ATP synthase subunit ATP5MPL, mitochondrial (Atp5mpl), Rattus norvegicus [D3Z9R8]

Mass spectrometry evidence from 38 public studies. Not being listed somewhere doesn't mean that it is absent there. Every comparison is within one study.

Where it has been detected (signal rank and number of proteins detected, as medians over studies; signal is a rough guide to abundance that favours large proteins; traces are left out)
- INS-1E cells; rank 460 of 10000 (1 study)
- right ventricle; rank 380 of 5300 (1 study)
- left ventricle; rank 500 of 5400 (1 study)
- heart; rank 540 of 4500 (6 studies, 330 to 1500)
- heart left ventricle; rank 470 of 3300 (3 studies, 380 to 690)
- kidney; rank 700 of 7300 (3 studies, 160 to 3700)
- primary hepatocytes; rank 400 of 2200 (1 study)
- liver; rank 510 of 3300 (5 studies, 390 to 1100)
- spinal cord; rank 650 of 4900 (3 studies, 540 to 820)
- frontal cortex; rank 980 of 4800 (1 study)
- right atrium; rank 1300 of 5700 (1 study)
- cortical neurons; rank 1200 of 4700 (1 study)
- left atrium; rank 1500 of 5600 (1 study)
- hippocampus; rank 1500 of 5200 (6 studies, 260 to 2300)
- lateral septum; rank 1300 of 3800 (1 study)
- neocortex; rank 1600 of 3300 (1 study)
- oligodendrocyte precursor cells; rank 2200 of 3400 (1 study)
- neurointermediate lobe of pituitary; rank 4200 of 7400 (2 studies, 3800 to 4500)
- bone marrow mesenchymal stromal cells; rank 4400 of 7300 (1 study)

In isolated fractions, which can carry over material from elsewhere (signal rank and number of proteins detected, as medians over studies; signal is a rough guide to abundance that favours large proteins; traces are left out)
- INS-1E cells, membranes; rank 320 of 9300 (1 study)
- right ventricle, mitochondria; rank 510 of 2500 (1 study)
- liver, microsomes; rank 840 of 5400 (1 study)
- INS-1E cells, nucleus; rank 2400 of 9300 (1 study)

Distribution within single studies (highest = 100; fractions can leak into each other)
- right ventricle 100, left ventricle 39, right atrium 12, left atrium 12
- fractions of INS-1E cells: membranes 100, whole 70, nucleus 10

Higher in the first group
- angiotumoroids of primary rat breast tumor cells co-cultured with adipose-derived microvascular fragments in low-attachment culture vs spheroids of primary rat breast tumor cells grown in low-attachment culture | angiotumoroid (tumor cells plus microvascular fragments) vs tumor cell spheroid | 1.5-fold (n=4)

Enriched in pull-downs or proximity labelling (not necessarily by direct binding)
- streptavidin pull-downs of pacSph-labelled sphingolipid-protein complexes from Sgpl1-knockout rat Ins1E cells | UV crosslinking vs no UV, after pacSph labelling | 3.9-fold (n=4, technical repeats)

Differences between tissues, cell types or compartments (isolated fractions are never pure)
- Rattus norvegicus INS-1E cells | nucleus vs total lysate | 7.2-fold lower (n=3)
- Rattus norvegicus | kidney vs liver | quantified only in kidney (n=3)
- heart tissue of rats | left atrium vs left ventricle | 3.4-fold lower (n=3)
- heart tissue of rats | right atrium vs right ventricle | 8.4-fold lower (n=3)